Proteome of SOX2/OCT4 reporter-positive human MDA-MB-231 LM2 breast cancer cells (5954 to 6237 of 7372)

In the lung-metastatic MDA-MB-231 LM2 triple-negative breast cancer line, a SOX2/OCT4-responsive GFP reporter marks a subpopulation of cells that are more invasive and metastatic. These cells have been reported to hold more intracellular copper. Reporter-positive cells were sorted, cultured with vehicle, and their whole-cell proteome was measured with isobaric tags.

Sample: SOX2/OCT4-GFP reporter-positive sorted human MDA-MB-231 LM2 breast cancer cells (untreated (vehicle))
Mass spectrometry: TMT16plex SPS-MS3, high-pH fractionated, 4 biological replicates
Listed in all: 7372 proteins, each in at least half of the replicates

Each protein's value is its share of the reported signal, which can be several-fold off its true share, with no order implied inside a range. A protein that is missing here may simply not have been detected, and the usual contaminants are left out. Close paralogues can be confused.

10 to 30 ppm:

| Symbol | Accession | Protein |
| --- | --- | --- |
| ABCC10 | Q5T3U5 | ATP-binding cassette sub-family C member 10 |
| ABI2 | Q9NYB9 | Abl interactor 2 |
| ABLIM3 | O94929 | Actin-binding LIM protein 3 |
| ABTB1 | Q969K4 | Ankyrin repeat and BTB/POZ domain-containing protein 1 |
| ADAT1 | B2RBG6 | cDNA, FLJ95496, highly similar to Homo sapiens adenosine deaminase, tRNA-specific 1 (ADAT1), mRNA |
| ADGRL2 | O95490 | Adhesion G protein-coupled receptor L2 |
| ALKBH3 | Q96Q83 | Alpha-ketoglutarate-dependent dioxygenase alkB homolog 3 |
| ALMS1 | Q8TCU4 | Centrosome-associated protein ALMS1 |
| AMD1 | Q5VXN5 | S-adenosylmethionine decarboxylase proenzyme |
| AMMECR1 | B2RBC1 |  |
| ANKH | Q9HCJ1 | Mineralization regulator ANKH |
| ANKRD32 | B4DR33 | cDNA FLJ57334, highly similar to Ankyrin repeat domain-containing protein 32 |
| ARGLU1 | A0A024RDW4 | Uncharacterized protein |
| ARHGEF40 | A0A2X0SFG4 | ARHGEF40 |
| ARL13B | Q3SXY8 | ADP-ribosylation factor-like protein 13B |
| ARL4C | P56559 | ADP-ribosylation factor-like protein 4C |
| ASH1L | Q9NR48 | Histone-lysine N-methyltransferase ASH1L |
| ATAT1 | Q5SQI0 | Alpha-tubulin N-acetyltransferase 1 |
| ATG12 | C1IDX9 | Ubiquitin-like protein ATG12 |
| ATG4A | Q8WYN0 | Cysteine protease ATG4A |
| ATN1 | Q86V38 | Atrophin 1 |
| ATP2A1 | B3KS35 | cDNA FLJ35372 fis, clone SKMUS2001742, highly similar to Sarcoplasmic/endoplasmic reticulum calcium ATPase 1 |
| ATP2B3 | A1L3B5 | Calcium-transporting ATPase |
| ATP5F1EP2 | Q5VTU8 | ATP synthase subunit epsilon-like protein, mitochondrial |
| ATXN7L1 | Q8N7W9 | cDNA FLJ40255 fis, clone TESTI2024999, weakly similar to ATAXIN 7 |
| B4GALT5 | O43286 | Beta-1,4-galactosyltransferase 5 |
| BICRA | A0A087WWH3 | BRD4-interacting chromatin-remodeling complex-associated protein |
| BRF1 | Q92994 | Transcription factor IIIB 90 kDa subunit |
| C16orf13 | A0A087WYU2 | Methyltransferase-like 26 |
| C16orf91 | A0A0A8K8N9 | Up-regulated in lung cancer 5 |
| C18orf32 | Q8TCD1 | UPF0729 protein C18orf32 |
| C1orf43 | X6R6S3 | Uncharacterized protein C1orf43 |
| C2orf49 | Q9BVC5 | Ashwin |
| CABIN1 | Q9Y6J0 | Calcineurin-binding protein cabin-1 |
| CAMKK2 | A0A024RBQ0 | Calcium/calmodulin-dependent protein kinase kinase 2, beta, isoform CRA_f |
| CARD10 | Q9BWT7 | Caspase recruitment domain-containing protein 10 |
| CARD8 | Q9Y2G2 | Caspase recruitment domain-containing protein 8 |
| CARHSP1 | Q9Y2V2 | Calcium-regulated heat-stable protein 1 |
| CASP1 | P29466 | Caspase-1 |
| CCDC106 | Q9BWC9 | Coiled-coil domain-containing protein 106 |
| CCDC59 | Q9P031 | Thyroid transcription factor 1-associated protein 26 |
| CCDC85C | A6NKD9 | Coiled-coil domain-containing protein 85C |
| CCNE2 | O96020 | G1/S-specific cyclin-E2 |
| CD58 | Q9BRW0 | CD58 protein |
| CDC25B | P30305 | M-phase inducer phosphatase 2 |
| CDCA5 | B5MBX0 | Sororin |
| CDKN2C | P42773 | Cyclin-dependent kinase 4 inhibitor C |
| CDKN3 | Q9C045 | Cyclin-dependent kinase inhibitor 3 |
| CEP135 | Q66GS9 | Centrosomal protein of 135 kDa |
| CEP72 | Q9P209 | Centrosomal protein of 72 kDa |
| CERK | A0A024R4U8 | Ceramide kinase, isoform CRA_b |
| CIAO2B | Q9Y3D0 | Cytosolic iron-sulfur assembly component 2B |
| COA1 | Q9GZY4 | Cytochrome c oxidase assembly factor 1 homolog |
| COA5 | Q86WW8 | Cytochrome c oxidase assembly factor 5 |
| COL4A1 | A0A3B3ISV3 | Collagen alpha-1(IV) chain |
| COMMD1 | Q8N668 | COMM domain-containing protein 1 |
| COMTD1 | Q86VU5 | Catechol O-methyltransferase domain-containing protein 1 |
| CORO1A | A0A024R611 | Coronin |
| COX6B1 | P14854 | Cytochrome c oxidase subunit 6B1 |
| CREB1 | Q5U0J5 | cAMP responsive element binding protein 1 |
| CRIP2 | P52943 | Cysteine-rich protein 2 |
| CRIPT | Q9P021 | Cysteine-rich PDZ-binding protein |
| CSF2RA | P15509 | Granulocyte-macrophage colony-stimulating factor receptor subunit alpha |
| CTF1 | Q16619 | Cardiotrophin-1 |
| CTSS | P25774 | Cathepsin S |
| CXCL1 | P09341 | Growth-regulated alpha protein |
| DAB2IP | A0A3B3ITG3 | Disabled homolog 2-interacting protein |
| DAXX | B2R7M0 | cDNA, FLJ93506, highly similar to Homo sapiens death-associated protein 6 (DAXX), mRNA |
| DCAF4 | Q8WV16 | DDB1- and CUL4-associated factor 4 |
| DCP1B | Q8IZD4 | mRNA-decapping enzyme 1B |
| DENND1A | Q8TEH3 | DENN domain-containing protein 1A |
| DENND6A | Q8IWF6 | Protein DENND6A |
| DES | Q53SB5 | Desmin, isoform CRA_a |
| DHDDS | Q86SQ9 | Dehydrodolichyl diphosphate synthase complex subunit DHDDS |
| DNA2 | P51530 | DNA replication ATP-dependent helicase/nuclease DNA2 |
| DNMT3A | Q9Y6K1 | DNA (cytosine-5)-methyltransferase 3A |
| DNPH1 | O43598 | 5-hydroxymethyl-dUMP N-hydrolase |
| DPH1 | Q9BZG8 | 2-(3-amino-3-carboxypropyl)histidine synthase subunit 1 |
| DUS2 | A0A024R6Z7 | Dihydrouridine synthase 2-like, SMM1 homolog (S. cerevisiae), isoform CRA_a |
| DUSP23 | Q9BVJ7 | Dual specificity protein phosphatase 23 |
| DYNC2I2 | Q96EX3 | Cytoplasmic dynein 2 intermediate chain 2 |
| E2F3 | O00716 | Transcription factor E2F3 |
| E2F4 | Q16254 | Transcription factor E2F4 |
| E2F5 | Q15329 | Transcription factor E2F5 |
| EIF2AK3 | B3KY45 | cDNA FLJ46818 fis, clone TRACH3038399, highly similar to Eukaryotic translation initiation factor2-alpha kinase 3 |
| EMB | D6RDX7 | Embigin |
| EMC4 | Q5J8M3 | ER membrane protein complex subunit 4 |
| ENC1 | O14682 | Ectoderm-neural cortex protein 1 |
| ERMP1 | Q7Z2K6 | Endoplasmic reticulum metallopeptidase 1 |
| FBXL12 | Q9NXK8 | F-box/LRR-repeat protein 12 |
| FBXO11 | Q86XK2 | F-box only protein 11 |
| FBXO3 | Q9UK99 | F-box only protein 3 |
| FDX2 | Q6P4F2 | Ferredoxin-2, mitochondrial |
| FIGNL1 | B3KNH6 | cDNA FLJ14631 fis, clone NT2RP2000660, highly similar to Homo sapiens fidgetin-like 1 (FIGNL1), mRNA |
| FKRP | Q9H9S5 | Ribitol 5-phosphate transferase FKRP |
| FN3K | Q9H479 | Fructosamine-3-kinase |
| FUNDC1 | Q8IVP5 | FUN14 domain-containing protein 1 |
| FYN | P06241 | Tyrosine-protein kinase Fyn |
| GANAB | Q14697 | Neutral alpha-glucosidase AB |
| GDPD1 | J3QQN7 | Lysophospholipase D GDPD1 |
| GEMIN6 | Q8WXD5 | Gem-associated protein 6 |
| GFER | P55789 | FAD-linked sulfhydryl oxidase ALR |
| GGCX | P38435 | Vitamin K-dependent gamma-carboxylase |
| GIGYF1 | O75420 | GRB10-interacting GYF protein 1 |
| GK | P32189 | Glycerol kinase |
| GLUL | A0A2R8YDT1 | Glutamine synthetase |
| H3C15 | Q71DI3 | Histone H3.2 |
| HASPIN | Q8TF76 | Serine/threonine-protein kinase haspin |
| HELQ | E3W980 | Helicase POLQ-like |
| HERPUD1 | B4DXX2 | cDNA FLJ54200, highly similar to Homocysteine-responsive endoplasmic reticulum-resident ubiquitin-like domain member 1protein |
| ICE1 | Q9Y2F5 | Little elongation complex subunit 1 |
| ID1 | P41134 | DNA-binding protein inhibitor ID-1 |
| IFFO2 | Q5TF58 | Intermediate filament family orphan 2 |
| IFT88 | A0A024RDN1 | Intraflagellar transport 88 homolog (Chlamydomonas), isoform CRA_d |
| IGF1R | C9J5X1 | Tyrosine-protein kinase receptor |
| INO80C | Q6PI98 | INO80 complex subunit C |
| IRAK2 | O43187 | Interleukin-1 receptor-associated kinase-like 2 |
| IRAK3 | B2RA52 | cDNA, FLJ94700, highly similar to Homo sapiens interleukin-1 receptor-associated kinase 3 (IRAK3), mRNA |
| IRF9 | Q00978 | Interferon regulatory factor 9 |
| ITGB3 | P05106 | Integrin beta-3 |
| JADE1 | Q6IE81 | Protein Jade-1 |
| JUNB | Q5U079 | Jun B proto-oncogene |
| KBTBD2 | A0A024RA38 | Kelch repeat and BTB (POZ) domain containing 2 |
| KDM6A | B7ZKN5 | UTX protein |
| KIF18B | Q86Y91 | Kinesin-like protein KIF18B |
| KIF2B | B4DY48 | Kinesin-like protein |
| KSR1 | A0A2R8Y5H9 | Kinase suppressor of Ras 1 |
| KXD1 | M0QY77 | KxDL motif-containing protein 1 |
| L3MBTL3 | Q96JM7 | Lethal(3)malignant brain tumor-like protein 3 |
| LATS1 | O95835 | Serine/threonine-protein kinase LATS1 |
| LENG9 | Q96B70 | Leukocyte receptor cluster member 9 |
| LHPP | Q9H008 | Phospholysine phosphohistidine inorganic pyrophosphate phosphatase |
| LIX1L | Q8IVB5 | LIX1-like protein |
| LPIN2 | Q92539 | Phosphatidate phosphatase LPIN2 |
| LUC7L2 | Q9Y383 | Putative RNA-binding protein Luc7-like 2 |
| MAN1A1 | P33908 | Mannosyl-oligosaccharide 1,2-alpha-mannosidase IA |
| MAN2C1 | Q9NTJ4 | Alpha-mannosidase 2C1 |
| MANEAL | Q5VSG8 | Glycoprotein endo-alpha-1,2-mannosidase-like protein |
| MAP2K6 | A8K3Y2 | Mitogen-activated protein kinase kinase 6 |
| MAP3K2 | Q9Y2U5 | Mitogen-activated protein kinase kinase kinase 2 |
| MBTPS1 | Q14703 | Membrane-bound transcription factor site-1 protease |
| ME3 | Q16798 | NADP-dependent malic enzyme, mitochondrial |
| MED26 | O95402 | Mediator of RNA polymerase II transcription subunit 26 |
| MED8 | Q96G25 | Mediator of RNA polymerase II transcription subunit 8 |
| METTL7A | F8VQX6 | Methyltransferase-like protein 7A |
| MIPEP | Q99797 | Mitochondrial intermediate peptidase |
| MON1A | Q86VX9 | Vacuolar fusion protein MON1 homolog A |
| MRPL10 | B4DEH0 | Mitochondrial ribosomal protein L10, isoform CRA_d |
| MRPL43 | Q8N983 | Large ribosomal subunit protein mL43 |
| MRS2 | Q9HD23 | Magnesium transporter MRS2 homolog, mitochondrial |
| MTBP | Q96DY7 | Mdm2-binding protein |
| MTG1 | U3KQ69 | Mitochondrial GTPase 1 |
| MYBL1 | P10243 | Myb-related protein A |
| NAA20 | P61599 | N-alpha-acetyltransferase 20 |
| NAA80 | Q93015 | N-alpha-acetyltransferase 80 |
| NAPB | A0A087WZQ7 | Beta-soluble NSF attachment protein |
| NAPRT | Q6XQN6 | Nicotinate phosphoribosyltransferase |
| NARF | Q9UHQ1 | Nuclear prelamin A recognition factor |
| NDFIP1 | Q9BT67 | NEDD4 family-interacting protein 1 |
| NDOR1 | Q9UHB4 | NADPH-dependent diflavin oxidoreductase 1 |
| NDUFA11 | Q86Y39 | NADH dehydrogenase [ubiquinone] 1 alpha subcomplex subunit 11 |
| NDUFB9 | Q9Y6M9 | NADH dehydrogenase [ubiquinone] 1 beta subcomplex subunit 9 |
| NEK6 | Q9HC98 | Serine/threonine-protein kinase Nek6 |
| NEU1 | Q5JQI0 | Sialidase-1 |
| NFIX | D2DXM9 | Nuclear factor 1 |
| NFKBIL1 | Q9UBC1 | NF-kappa-B inhibitor-like protein 1 |
| NRF1 | C9JP85 | Nuclear respiratory factor 1 |
| NUBPL | B4DWB0 | cDNA FLJ59772, highly similar to Nucleotide-binding protein-like |
| NUP35 | Q8NFH5 | Nucleoporin NUP35 |
| ORC6 | B3KMP9 | cDNA FLJ11884 fis, clone HEMBA1007194, highly similar to Origin recognition complex subunit 6 |
| OTUD6B | A0A087X0W9 | Deubiquitinase OTUD6B |
| P3H4 | Q92791 | Endoplasmic reticulum protein SC65 |
| P4HTM | Q9NXG6 | Transmembrane prolyl 4-hydroxylase |
| PCDHB13 | Q9Y5F0 | Protocadherin beta-13 |
| PCDHB2 | Q9Y5E7 | Protocadherin beta-2 |
| PCTP | Q549N3 | Phosphatidylcholine transfer protein |
| PDCD7 | Q569I4 | PDCD7 protein |
| PDZD8 | Q8NEN9 | PDZ domain-containing protein 8 |
| PEX19 | A0A0S2Z497 | Peroxisomal biogenesis factor 19 isoform 1 |
| PHF20L1 | A0A0A0MQS0 | PHD finger protein 20-like protein 1 |
| PIP4P2 | Q8N4L2 | Type 2 phosphatidylinositol 4,5-bisphosphate 4-phosphatase |
| PKN3 | A0A024R8D6 | Protein kinase N3, isoform CRA_a |
| PLPP2 | O43688 | Phospholipid phosphatase 2 |
| PLPP3 | O14495 | Phospholipid phosphatase 3 |
| PNMA1 | Q6IAP2 | PNMA1 protein |
| POC1A | B2RDV4 |  |
| POLK | Q9UBT6 | DNA polymerase kappa |
| POLR2D | O15514 | DNA-directed RNA polymerase II subunit RPB4 |
| PPOX | P50336 | Protoporphyrinogen oxidase |
| PPP1CC | P36873 | Serine/threonine-protein phosphatase PP1-gamma catalytic subunit |
| PRDM10 | E9PRS0 | PR domain zinc finger protein 10 |
| PRKAA2 | A0A087WXX9 | Non-specific serine/threonine protein kinase |
| PRKCE | B2R9M7 | Protein kinase C epsilon type |
| PRR5L | B3KNU3 | cDNA FLJ30480 fis, clone BRAWH1000174, moderately similar to Rho-GTPase-activating protein 8 |
| PRUNE1 | Q86TP1 | Exopolyphosphatase PRUNE1 |
| PRXL2C | Q7RTV5 | Peroxiredoxin-like 2C |
| PSMB9 | A2ACR1 | Proteasome subunit beta |
| RAB8B | Q92930 | Ras-related protein Rab-8B |
| RAD1 | O60671 | Cell cycle checkpoint protein RAD1 |
| RBMS1 | A0A0S2Z499 | RNA binding motif single stranded interacting protein 1 isoform 1 |
| RCAN3 | H0YF64 | Calcipressin-3 |
| RNF115 | Q9Y4L5 | E3 ubiquitin-protein ligase RNF115 |
| RNF13 | O43567 | E3 ubiquitin-protein ligase RNF13 |
| RNF144B | Q7Z419 | E3 ubiquitin-protein ligase RNF144B |
| RNF25 | Q96BH1 | E3 ubiquitin-protein ligase RNF25 |
| RPS19BP1 | A0A024R1T1 | Ribosomal protein S19 binding protein 1, isoform CRA_a |
| RPS27L | Q71UM5 | Ribosomal protein eS27-like |
| RTKN | Q9BST9 | Rhotekin |
| RUNX1 | Q01196 | Runt-related transcription factor 1 |
| RYBP | Q8N488 | RING1 and YY1-binding protein |
| SAMD8 | A0A0A0MRR2 | Sphingomyelin synthase-related protein 1 |
| SCRN2 | J3QL71 | Secernin-2 |
| SENP7 | Q9BQF6 | Sentrin-specific protease 7 |
| SEPSECS | A1A4F3 | O-phosphoseryl-tRNA(Sec) selenium transferase |
| SESTD1 | B3KTX3 | cDNA FLJ38913 fis, clone NT2NE2008017, highly similar to Homo sapiens SEC14 and spectrin domains 1 (SESTD1), mRNA |
| SHC3 | Q92529 | SHC-transforming protein 3 |
| SHFL | Q9NUL5 | Shiftless antiviral inhibitor of ribosomal frameshifting protein |
| SIK3 | H0Y4E8 | Serine/threonine-protein kinase SIK3 |
| SLC16A2 | P36021 | Monocarboxylate transporter 8 |
| SLC22A4 | Q9H015 | Solute carrier family 22 member 4 |
| SLC25A20 | C9JPE1 | Mitochondrial carnitine/acylcarnitine carrier protein |
| SLC25A32 | Q9H2D1 | Solute carrier family 25 member 32 |
| SLC27A1 | Q6PCB7 | Long-chain fatty acid transport protein 1 |
| SLC2A3 | P11169 | Solute carrier family 2, facilitated glucose transporter member 3 |
| SLC35A5 | Q9BS91 | UDP-sugar transporter protein SLC35A5 |
| SLC37A2 | Q8TED4 | Glucose-6-phosphate exchanger SLC37A2 |
| SLC39A1 | Q6IAD8 | SLC39A1 protein |
| SNX13 | Q86XC4 | Sorting nexin 13 |
| SSNA1 | A0A024R8G6 | Sjogren's syndrome nuclear autoantigen 1, isoform CRA_a |
| SSX2IP | B3KSA6 | cDNA FLJ35854 fis, clone TESTI2007113, highly similar to Afadin- and alpha-actinin-binding protein |
| STARD3NL | O95772 | STARD3 N-terminal-like protein |
| STARD4 | Q96DR4 | StAR-related lipid transfer protein 4 |
| STIL | B7ZLW5 | STIL protein |
| STK32C | Q86UX6 | Serine/threonine-protein kinase 32C |
| STN1 | Q9H668 | CST complex subunit STN1 |
| SYT-SSX1 | A4PIV8 | Fusion protein SYT-SSX1 |
| TAF5L | O75529 | TAF5-like RNA polymerase II p300/CBP-associated factor-associated factor 65 kDa subunit 5L |
| TAF6 | P49848 | Transcription initiation factor TFIID subunit 6 |
| TAPBP | A0A0G2JH37 | Tapasin |
| TATDN3 | Q17R31 | Deoxyribonuclease TATDN3 |
| TCEA3 | O75764 | Transcription elongation factor A protein 3 |
| TCF3 | P15923 | Transcription factor E2-alpha |
| TECPR1 | Q7Z6L1 | Tectonin beta-propeller repeat-containing protein 1 |
| TENT4A | Q5XG87 | Terminal nucleotidyltransferase 4A |
| TFAP4 | Q6FHM5 | TFAP4 protein |
| TFPI2 | P48307 | Tissue factor pathway inhibitor 2 |
| TIGD2 | B3KNK0 | cDNA FLJ14747 fis, A-NT2RP3002818, highly similar to Homo sapiens tigger transposable element derived 2 (TIGD2), mRNA |
| TIMM22 | Q9Y584 | Mitochondrial import inner membrane translocase subunit Tim22 |
| TLE1 | Q04724 | Transducin-like enhancer protein 1 |
| TLR3 | Q6PCD4 | TLR3 protein |
| TMEM11 | P17152 | Transmembrane protein 11, mitochondrial |
| TMEM126B | Q8IUX1 | Complex I assembly factor TMEM126B, mitochondrial |
| TMEM167A | Q8TBQ9 | Protein kish-A |
| TMEM192 | Q8IY95 | Transmembrane protein 192 |
| TMEM199 | A8K610 | cDNA FLJ76619 |
| TMEM223 | A0PJW6 | Transmembrane protein 223 |
| TMEM39A | Q9NV64 | Transmembrane protein 39A |
| TMEM9B | Q9NQ34 | Transmembrane protein 9B |
| TRMT10A | V9HVY8 | Epididymis secretory protein Li 88 |
| TRPS1 | Q9UHF7 | Zinc finger transcription factor Trps1 |
| TSKU | A0A024R5J8 | Leucine rich repeat containing 54, isoform CRA_a |
| TSPAN3 | O60637 | Tetraspanin-3 |
| TSR2 | A0A024R9U9 | Uncharacterized protein |
| TSSC4 | Q9Y5U2 | U5 small nuclear ribonucleoprotein TSSC4 |
| TUSC3 | D6RIY7 | Tumor suppressor candidate 3 |
| TYW5 | A2RUC4 | tRNA wybutosine-synthesizing protein 5 |
| UBE2C | Q5TZN3 | UBE2C protein |
| UBR3 | Q6ZT12 | E3 ubiquitin-protein ligase UBR3 |
| UBXN6 | Q9BZV1 | UBX domain-containing protein 6 |
| USP6NL | X6RAB3 | USP6 N-terminal-like protein |
| VARS2 | A0A140TA45 | Valine--tRNA ligase, mitochondrial |
| WDR35 | Q9P2L0 | WD repeat-containing protein 35 |
| WHAMM | Q8TF30 | WASP homolog-associated protein with actin, membranes and microtubules |
| YIPF5 | B3KW34 | Protein YIPF |
| YIPF6 | A8K9X0 | Protein YIPF |
| ZBED6 | P86452 | Zinc finger BED domain-containing protein 6 |
| ZBTB10 | Q96DT7 | Zinc finger and BTB domain-containing protein 10 |
| ZBTB9 | B2R8Z7 | cDNA, FLJ94135, highly similar to Homo sapiens zinc finger and BTB domain containing 9 (ZBTB9), mRNA |
| ZCCHC7 | B4E024 | Zinc finger, CCHC domain containing 7, isoform CRA_b |
| ZNF146 | Q15072 | Zinc finger protein OZF |
| ZNF184 | Q99676 | Zinc finger protein 184 |
| ZNF316 | A6NFI3 | Zinc finger protein 316 |
| ZSCAN18 | Q8TBC5 | Zinc finger and SCAN domain-containing protein 18 |
| ZZZ3 | Q8IYH5 | ZZ-type zinc finger-containing protein 3 |